# TG 66:5

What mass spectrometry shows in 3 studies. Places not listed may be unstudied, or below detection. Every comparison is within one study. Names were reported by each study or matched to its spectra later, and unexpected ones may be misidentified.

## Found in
Hep3B cells (Homo sapiens) | 1 study
inguinal adipose tissue (Mus musculus) | 1 study
perigonadal adipose tissue (Mus musculus) | 1 study

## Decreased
lauric acid-rich diet vs normal chow, both with vehicle [plasma of female mice with experimental autoimmune encephalomyelitis]: 5.4× (n=9)